Mus musculus Asb13 Ankyrin repeat and SOCS box protein 13

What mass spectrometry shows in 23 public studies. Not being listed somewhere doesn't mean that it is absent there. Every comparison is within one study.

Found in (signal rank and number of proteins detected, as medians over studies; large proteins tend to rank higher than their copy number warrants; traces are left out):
* muscle	#2200 of 3500 (1 study)
* skeletal muscle	#2600 of 4600 (3 studies, 2600 to 5600)
* quadriceps muscle	#2600 of 4000 (1 study)
* gastrocnemius muscle	#3000 of 4700 (2 studies, 2400 to 3500)
* subcutaneous adipose tissue	#4300 of 8700 (1 study)
* visceral adipose tissue	#4700 of 8700 (1 study)
* liver	#4000 of 6400 (8 studies, middle half 3600 to 4500)
* kidney	#4100 of 6000 (3 studies, 3500 to 6600)
* brain	#5800 of 9700 (2 studies, 5600 to 5900)
* cerebral cortex	#6000 of 8600 (1 study)

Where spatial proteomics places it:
* cytoplasm	liver

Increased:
* 4 weeks vs 1 week of age, in kidney of C57BL/6J mice: 5.3× (n=10)
* NPLC0393 vs no NPLC0393, both with CCl4, in liver of male C57BL/6 mice: 1.4× (n=3)
* hepatocyte Tsc1 knockout vs wild type, in livers of adult female mice after 24 h fasting: 1.3× (n=4)
* cold (5 °C) vs thermoneutral (30 °C), 3 weeks, in subcutaneous white adipose tissue of male C57BL/6J mice: 3× (n=5)

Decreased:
* wild-type C. rodentium-attached cells (6 dpi) vs uninfected, in EpCAM+ colonic epithelial cells sorted from distal colon of C57BL/6 mice: 2× (n=3)
* CRM12 C. rodentium-attached cells (6 dpi) vs uninfected, in EpCAM+ colonic epithelial cells sorted from distal colon of C57BL/6 mice: 2.3× (n=3)
* voluntary wheel running vs sedentary, female mice at ZT16, in quadriceps muscle of young mice: 1.6× (n=3)